Sentrin-specific protease 7 (Senp7) in Mus musculus

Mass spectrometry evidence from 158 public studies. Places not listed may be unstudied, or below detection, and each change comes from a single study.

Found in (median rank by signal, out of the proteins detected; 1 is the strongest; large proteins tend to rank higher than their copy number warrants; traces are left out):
• B cells	no. 1100 of 6000 (3 studies, 670 to 1200)
• naive CD4+ T cells	no. 1100 of 4200 (2 studies, 990 to 1300)
• spleen B cells	no. 1400 of 5900 (2 studies, 1300 to 1400)
• spinal cord stem cell cultures	no. 1300 of 4900 (1 study)
• T cells	no. 1500 of 6100 (3 studies, 1300 to 3800)
• spinal cord macrophages	no. 1700 of 8400 (1 study)
• inhibitory forebrain neurons	no. 1200 of 3800 (1 study)
• cardiac outflow tract	no. 1700 of 6200 (1 study)
• naive CD8+ T cells	no. 1500 of 4700 (2 studies, 1400 to 1600)
• marginal zone B cells	no. 1600 of 4900 (1 study)
• splenic marginal zone B cells	no. 1600 of 4900 (1 study)
• embryo head	no. 2000 of 7400 (1 study)
• forebrain excitatory neurons	no. 1800 of 4700 (1 study)
• Th17 cells	no. 2100 of 6000 (1 study)
• cortical neurons (Mus musculus with West Nile virus)	no. 1900 of 4800 (1 study)
• brain endothelial cells	no. 2100 of 5500 (1 study)
• lymph node T cells	no. 2400 of 7000 (1 study)
• activated B cells	no. 2700 of 7800 (2 studies, 2100 to 3200)
• neural retina	no. 2400 of 6200 (2 studies, 2200 to 2700)
• CD4+ T cells	no. 2600 of 7100 (7 studies, 840 to 4200)
• mesangial cells	no. 1900 of 3500 (1 study)
• glomerular endothelial cells	no. 2000 of 4000 (1 study)
• microglia	no. 2600 of 6300 (7 studies, 830 to 4300)
• glomeruli	no. 3300 of 9700 (1 study)
• B16-F10 cells	no. 2900 of 7400 (1 study)
• cortical neurons	no. 2600 of 5800 (4 studies, 1800 to 2700)
• primary neurons	no. 3200 of 9200 (1 study)
• peritoneal exudate cells	no. 2300 of 4700 (1 study)
• activated CD4+ T cells	no. 2300 of 4600 (2 studies, 2100 to 2500)
• striatum	no. 3200 of 8800 (1 study)
• skeletal muscle	no. 2100 of 3700 (3 studies, 1700 to 2500)
• lung tumor	no. 2400 of 4400 (1 study)
• intestinal epithelial cells	no. 3000 of 7300 (1 study)
• forebrain	no. 3200 of 7600 (1 study)
• muscle stem cells	no. 2800 of 5900 (2 studies, 1400 to 4200)
• MH22a cells	no. 3000 of 6300 (1 study)
• pancreatic cancer cells	no. 3200 of 7100 (1 study)
• spermatocytes	no. 3200 of 7000 (1 study)
• natural killer cells	no. 2600 of 4600 (1 study)
• hepatoma cells	no. 3600 of 8600 (1 study)
• spleen	no. 3500 of 8100 (7 studies, 2000 to 5400)
• NIH-3T3 cells	no. 3100 of 6200 (2 studies, 1700 to 4400)
• blood basophils	no. 2400 of 3700 (1 study)
• ML-1 cells	no. 3400 of 7000 (1 study)
• bone marrow-derived macrophages	no. 3600 of 7800 (1 study)
• podocytes	no. 3000 of 5500 (2 studies, 1900 to 4100)
• pelvis	no. 3200 of 6100 (1 study)
• retina	no. 3200 of 5900 (6 studies, 750 to 4000)
• thymus	no. 3600 of 7900 (2 studies, 3400 to 3900)
• circle of Willis	no. 2700 of 4000 (1 study)
• nucleus pulposus	no. 2800 of 4300 (1 study)
• NSC-34 cells	no. 3400 of 6300 (1 study)
• neural stem cells	no. 2700 of 4000 (1 study)
• neocortex	no. 3100 of 5100 (1 study)
• Th2 cells	no. 3700 of 7200 (2 studies, 3600 to 3700)
• mast cells	no. 3600 of 6600 (1 study)
• preCFU-E bone marrow progenitors	no. 2900 of 4400 (1 study)
• bone marrow monocytes	no. 2900 of 4200 (1 study)
• preMegE bone marrow progenitors	no. 2900 of 4200 (1 study)
• MIN6 cells	no. 4100 of 8300 (1 study)
• liver-recruited macrophages	no. 3100 of 4600 (1 study)
• forearm bone	no. 3600 of 6400 (1 study)
• hippocampus	no. 3900 of 7300 (3 studies, 3600 to 4100)
• fibroblasts	no. 3600 of 6400 (2 studies, 3200 to 4100)
• anterior presomitic mesoderm	no. 4000 of 7500 (1 study)
• brain	no. 4200 of 8100 (6 studies, 3300 to 5600)
• liver	no. 4000 of 7600 (4 studies, 3500 to 5900)
• femur	no. 3700 of 6200 (1 study)
• Neuro-2a cells	no. 4000 of 7200 (2 studies, 3900 to 4000)
• MEF cells	no. 3300 of 5100 (1 study)
• cerebellum	no. 3800 of 6500 (4 studies, 3500 to 4300)
• CD8+ T cells	no. 3900 of 6800 (9 studies, middle half 2100 to 4200)
• blood progenitor cells	no. 4300 of 8300 (1 study)
• posterior presomitic mesoderm	no. 4000 of 7400 (1 study)
• embryonic fibroblasts	no. 4100 of 7700 (5 studies, 2500 to 4900)
• γδT17 cells	no. 3700 of 6100 (1 study)
• peritoneal mast cells	no. 3300 of 4700 (1 study)
• MutuDC cells	no. 3900 of 6400 (1 study)
• bEnd.3 cells	no. 3600 of 5600 (1 study)
• kidney	no. 4800 of 9400 (2 studies, 4000 to 5600)
• N9 microglia	no. 4000 of 6300 (1 study)
• somites	no. 4300 of 7500 (1 study)
• pancreatic islets	no. 4600 of 8500 (2 studies, 3400 to 5800)
• splenic red pulp macrophages	no. 4100 of 6400 (1 study)
• peritoneal macrophages	no. 4300 of 6800 (1 study)
• glomerulus	no. 4500 of 7200 (2 studies, 3700 to 5200)
• colon epithelial cells	no. 4600 of 7700 (1 study)
• cerebral cortex	no. 4400 of 6600 (3 studies, 1900 to 4600)
• cortical astrocytes	no. 4400 of 6500 (1 study)
• embryonic stem cells	no. 4700 of 7200 (1 study)
• Hepa 1-6 cells	no. 4900 of 7800 (1 study)
• ovary	no. 5000 of 7900 (1 study)
• spermatogonia	no. 4900 of 7300 (1 study)
• C2C12 cells	no. 4900 of 7200 (1 study)
• round spermatids	no. 4900 of 7000 (1 study)
• lung	no. 5500 of 8400 (5 studies, 2900 to 6300)
• kidney glomerulus	no. 5600 of 8800 (1 study)
• hippocampal neurons	no. 5400 of 8000 (1 study)

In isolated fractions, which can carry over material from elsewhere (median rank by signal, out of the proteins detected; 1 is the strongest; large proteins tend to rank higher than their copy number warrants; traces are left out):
• forebrain excitatory neurons, nucleus	no. 260 of 2100 (1 study)
• brain, pericentric heterochromatin	no. 800 of 2800 (1 study)
• embryonic stem cells, chromatin	no. 1400 of 5700 (2 studies, 660 to 2200)

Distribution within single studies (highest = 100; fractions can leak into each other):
• microglia 100, BV-2 cells 3, cultured microglia 2
• cerebellum 100, cerebral cortex 45, hippocampus 44
• fractions of neural stem cells: nucleus 100, whole 19, cytosol 8

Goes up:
• quizartinib (24 h) vs untreated — mouse Ba/F3 cells expressing FLT3-ITD with the insertion in the juxtamembrane domain — 1.6× (n=4)
• quizartinib (24 h) vs untreated — mouse Ba/F3 cells expressing FLT3-ITD with the insertion in the tyrosine kinase domain — 1.5× (n=4)
• CYLD-deficient vs wild-type, day 3 of reprogramming — mouse embryonic fibroblasts and early iPSC colonies during reprogramming with Yamanaka factors — 1.6× (n=3)
• 96 h vs 0 h — mouse embryonic stem cell-derived gastruloids — quantified only in 96 h (n=3)
• 120 h vs 0 h — mouse embryonic stem cell-derived gastruloids — quantified only in 120 h (n=3)
• treated vs untreated — ileum of mice — quantified only in ileum treated (n=8)
• Ndufs4 knockout vs non-targeting control — allograft tumors of mouse melanoma cells grown in C57BL/6 mice — 1.6× (n=4)
• tirapazamine-resistant subline (kept in 5 µM tirapazamine) vs parental line — mouse MH22a hepatoma cells — 1.3× (n=3)

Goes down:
• LPS + IL-4 stimulation vs naive — primary B cells from mouse lymph nodes, activated in culture — 3.4× (n=3)
• activated vs naive — primary B cells from mouse lymph nodes — 4.3× (n=3)
• LPS and IL-4 (24 h) vs naive — CD19+ B cells sorted from lymph nodes of adult C57BL/6 mice — 2.3× (n=3)
• anti-CD40 (40 h) vs naive — B cells purified from lymph nodes of adult C57BL/6 mice — 1.6× (n=3)
• anti-CD40 + IL-4 (40 h) vs naive — B cells purified from lymph nodes of adult C57BL/6 mice — 3.4× (n=3)
• anti-IgM (40 h) vs naive — B cells purified from lymph nodes of adult C57BL/6 mice — 6.1× (n=3)
• anti-IgM + anti-CD40 (40 h) vs naive — B cells purified from lymph nodes of adult C57BL/6 mice — 9.5× (n=3); this study has 2 more such comparisons
• Compound 27 Elovl1 inhibitor (7 days) vs vehicle — membrane fraction of bone marrow cells from INR leukemic mice co-cultured with bone marrow endothelial cells — 2.4× (n=3)
• CD3/CD28 activation for 24 h vs non-stimulated, empty vector — primary CD4+ T cells from mice transduced with an empty vector — 1.8× (n=4)
• CD3/CD28 activation for 48 h vs non-stimulated, empty vector — primary CD4+ T cells from mice transduced with an empty vector — 2.2× (n=4)
• CD3/CD28 stimulation for 48 h vs not stimulated, Foxk1 knockout — CD8+ T cells from wild-type mice — 4× (n=4)
• day 3 vs day 0 of reprogramming, CYLD-deficient — mouse embryonic fibroblasts and early iPSC colonies during reprogramming with Yamanaka factors — 1.7× (n=3)
• 4 weeks vs 1 week of age — kidney of C57BL/6J mice — 2.2× (n=10)
• IL-4 and IL-33 vs untreated — cultured primary mouse mast cells — 1.6× (n=4)
• IgE, IL-4 and IL-33 vs untreated — cultured primary mouse mast cells — 2.2× (n=4)
• Psmb7 knockout vs ROSA control knockout, both stimulated with LPS — RAW264.7-Dox-Cas9 mouse macrophage cells with Cas9 induced by doxycycline — 1.5× (n=3)

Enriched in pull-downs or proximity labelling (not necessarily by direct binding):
• FLAG-Egr1-uORF pull-down vs NIF control pull-down, with 1 h cLTP — anti-FLAG pull-downs from cultured mouse primary neurons — 2.4× (n=3)

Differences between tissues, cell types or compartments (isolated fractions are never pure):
• isolated brain endothelial cells vs full brain tissue — Mus musculus — 2.1× higher (n=4)
• GFP-positive interneurons vs GFP-negative cells, both sham — Mus musculus — 1.7× higher (n=6)
• liver vs brain — Mus musculus — 1.4× lower (n=2)
• nucleus vs whole cell input — mouse neural stem cells — 5.3× higher (n=4)
• nucleus vs cytosol — mouse neural stem cells — 13× higher (n=4)

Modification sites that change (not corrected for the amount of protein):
• S12 phosphorylation (Q8BUH8): insulin (100 nM, 10 min) vs no insulin, in control cells — mouse 3T3-L1 adipocytes differentiated in culture — 3.5× higher (n=6)
• S12 phosphorylation (Q8BUH8): insulin (100 nM, 10 min) vs no insulin, in dexamethasone-treated cells — mouse 3T3-L1 adipocytes differentiated in culture — 1.9× higher (n=4)
• S12 phosphorylation (Q8BUH8): insulin (100 nM, 10 min) vs no insulin, in TNF-treated cells — mouse 3T3-L1 adipocytes differentiated in culture — 2.3× higher (n=4)
• S12 phosphorylation (Q8BUH8): insulin (100 nM, 10 min) vs no insulin, in MPQ-treated cells — mouse 3T3-L1 adipocytes differentiated in culture — 3.8× higher (n=4); this study has 3 more such comparisons
• S12 phosphorylation (Q8BUH8): JAK2 V617F vs wild-type JAK2, both untreated — mouse Ba/F3 pro-B cells expressing JAK2 — 2.1× higher (n=4)
• S12 phosphorylation (Q8BUH8): EPO vs untreated, wild-type JAK2 — mouse Ba/F3 pro-B cells expressing JAK2 — 3.1× higher (n=4)
• S12 phosphorylation (Q8BUH8): ruxolitinib and EPO vs EPO alone, wild-type JAK2 — mouse Ba/F3 pro-B cells expressing JAK2 — 2.4× lower (n=4)
• S12 phosphorylation (Q8BUH8): HBSS starvation (1 h) vs fed DMEM, in ULK1-re-expressing cells — ULK1/ULK2 double knockout mouse embryonic fibroblasts — 3.1× lower (n=5)
• S12 phosphorylation (Q8BUH8): 4OHT induction of cRAF-ErT2 (2 h) vs non-induced, both with DMSO — Erk1-knockout, Erk2-null mouse embryonic stem cells expressing analogue-sensitive Erk2 Q103A and inducible cRAF-ErT2 — 1.4× higher (n=3)
• S12 phosphorylation (Q8BUH8): pilocarpine-induced status epilepticus vs mock treatment, both 4 h after, diazepam given to both — hippocampus of adult male C57BL/6N mice — 2.4× higher (n=4)
• S13 phosphorylation (Q8BUH8): insulin stimulation vs no insulin, both untreated — 3T3-L1 adipocytes differentiated in culture from fibroblasts — 6.1× higher (n=4)
• S13 phosphorylation (Q8BUH8): insulin (100 nM, 10 min) vs no insulin, in control cells — mouse 3T3-L1 adipocytes differentiated in culture — 4× higher (n=6)
• S13 phosphorylation (Q8BUH8): insulin (100 nM, 10 min) vs no insulin, in dexamethasone-treated cells — mouse 3T3-L1 adipocytes differentiated in culture — 2.8× higher (n=4)
• S13 phosphorylation (Q8BUH8): insulin (100 nM, 10 min) vs no insulin, in MPQ-treated cells — mouse 3T3-L1 adipocytes differentiated in culture — 11× higher (n=4)
• S13 phosphorylation (Q8BUH8): dexamethasone vs untreated, both unstimulated — mouse 3T3-L1 adipocytes differentiated in culture — 2× higher (n=4)
• S25 phosphorylation (Q8BUH8): JAK2 V617F vs wild-type JAK2, both untreated — mouse Ba/F3 pro-B cells expressing JAK2 — 1.7× lower (n=4)
• S25 phosphorylation (Q8BUH8): EPO vs untreated, wild-type JAK2 — mouse Ba/F3 pro-B cells expressing JAK2 — 2.1× lower (n=4)
• S413 phosphorylation (Q8BUH8): Ybx1 shRNA knockdown vs non-targeting shRNA — mouse Ba/F3 pro-B cells expressing JAK2 V617F — 1.8× higher (n=4)
• S434 and/or S435 phosphorylation (Q8BUH8): EPO vs untreated, wild-type JAK2 — mouse Ba/F3 pro-B cells expressing JAK2 — 2.5× lower (n=4)
• S47 phosphorylation (Q8BUH8): BCNU and auranofin (2 h) vs untreated, both stimulated with insulin — 3T3-L1 adipocytes differentiated in culture from fibroblasts — 2× higher (n=4)
• S47 phosphorylation (Q8BUH8): insulin (100 nM, 10 min) vs no insulin, in control cells — mouse 3T3-L1 adipocytes differentiated in culture — 18× higher (n=6)
• S47 phosphorylation (Q8BUH8): insulin (100 nM, 10 min) vs no insulin, in antimycin A-treated cells — mouse 3T3-L1 adipocytes differentiated in culture — 19× higher (n=4)
• S47 phosphorylation (Q8BUH8): chronic insulin vs untreated, both insulin-stimulated — mouse 3T3-L1 adipocytes differentiated in culture — 17× lower (n=4)
• S47 phosphorylation (Q8BUH8): TNF vs untreated, both insulin-stimulated — mouse 3T3-L1 adipocytes differentiated in culture — 1.7× lower (n=4)
• S47 phosphorylation (Q8BUH8): antimycin A vs untreated, both insulin-stimulated — mouse 3T3-L1 adipocytes differentiated in culture — 2.1× lower (n=4)
• S47 phosphorylation (Q8BUH8): ruxolitinib and EPO vs EPO alone, wild-type JAK2 — mouse Ba/F3 pro-B cells expressing JAK2 — 2.3× lower (n=4)
• S47 phosphorylation (Q8BUH8): HBSS starvation (1 h) vs fed DMEM, in ULK1-re-expressing cells — ULK1/ULK2 double knockout mouse embryonic fibroblasts — 2.5× lower (n=5)